# Homo sapiens A8MVJ9 Putative histone PARylation factor 1-like

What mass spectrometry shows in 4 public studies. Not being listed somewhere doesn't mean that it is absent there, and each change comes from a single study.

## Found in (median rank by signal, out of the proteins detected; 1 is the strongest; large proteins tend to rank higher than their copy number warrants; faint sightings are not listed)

medulloblastoma — no. 4100 of 7200 (1 study)
HFFF-TERT fibroblasts (Homo sapiens with human cytomegalovirus) — no. 3800 of 5800 (1 study)
fibroblasts (Homo sapiens with human cytomegalovirus) — no. 4300 of 6600 (1 study)

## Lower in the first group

palbociclib 6 days vs 2 days — human RPE1 cells arrested in G1 with palbociclib — 1.6× (n=3)